Sus scrofa DnaJ homolog subfamily A member 1 isoform 1 (DNAJA1)

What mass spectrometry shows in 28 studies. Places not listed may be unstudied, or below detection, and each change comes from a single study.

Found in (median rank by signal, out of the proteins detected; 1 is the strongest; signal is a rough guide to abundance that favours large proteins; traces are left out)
- granulosa cells	rank 440 of 3700 (2 studies, 380 to 490)
- oocytes	rank 390 of 1700 (1 study)
- pancreatic ductal organoids	rank 1100 of 8300 (1 study)
- anterior pituitary cells	rank 1100 of 6400 (1 study)
- pancreas	rank 1200 of 6500 (2 studies, 1000 to 1400)
- peripheral blood mononuclear cells	rank 810 of 2800 (1 study)
- jejunum	rank 910 of 3500 (1 study)
- cecum	rank 980 of 3500 (1 study)
- ileum	rank 950 of 3300 (1 study)
- jejunum (Sus scrofa domesticus with Porcine epidemic diarrhea virus)	rank 610 of 1300 (1 study)
- caudate nucleus	rank 1300 of 5100 (1 study)
- pituitary gland	rank 1500 of 6400 (1 study)
- kidney	rank 1100 of 3300 (1 study)
- jejunum	rank 700 of 1300 (1 study)
- lung	rank 1400 of 4200 (2 studies, 1100 to 1600)
- cerebral cortex	rank 1400 of 4600 (1 study)
- left ventricle	rank 1500 of 5000 (1 study)
- right atrium	rank 1600 of 5200 (1 study)
- airway leukocytes	rank 1100 of 2400 (1 study)
- endometrium	rank 1600 of 5100 (1 study)
- left atrium	rank 1600 of 5200 (1 study)
- stomach pylorus	rank 1300 of 3000 (1 study)
- liver	rank 1400 of 3700 (2 studies, 1300 to 1600)
- right ventricle	rank 1800 of 5000 (1 study)
- proximal colon	rank 1500 of 3500 (1 study)
- distal colon	rank 1400 of 3200 (1 study)
- stomach fundus	rank 1300 of 2400 (1 study)
- lung lower lobe	rank 1500 of 3200 (1 study)
- lung	rank 1500 of 2800 (2 studies, 270 to 2700)
- lung upper lobe	rank 1600 of 2900 (1 study)
- skeletal muscle	rank 1600 of 3000 (1 study)
- breast	rank 1400 of 2200 (1 study)
- IPEC-J2 cells	rank 1400 of 2000 (1 study)
- duodenum	rank 1900 of 3500 (1 study)
- heart left ventricle	rank 2200 of 3500 (1 study)
- longissimus dorsi muscle	rank 3300 of 5100 (1 study)

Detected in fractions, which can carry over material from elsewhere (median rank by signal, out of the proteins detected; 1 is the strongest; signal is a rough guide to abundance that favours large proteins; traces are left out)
- liver, microsomes	rank 380 of 1800 (1 study)